== CFC1 – Cryptic protein, Homo sapiens ==

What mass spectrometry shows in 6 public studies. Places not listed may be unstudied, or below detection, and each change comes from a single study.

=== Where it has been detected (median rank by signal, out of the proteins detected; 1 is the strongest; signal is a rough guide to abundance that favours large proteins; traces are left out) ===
pancreatic islets  no. 260 of 6900 (1 study)
pancreatic β-like cell spheroids  no. 860 of 2400 (1 study)
pancreatic neuroendocrine neoplasm  no. 1800 of 7000 (1 study)
22Rv1 cells  no. 2500 of 4200 (2 studies, 1800 to 3300)
iPSC-derived cardiomyocytes  no. 4700 of 11000 (1 study)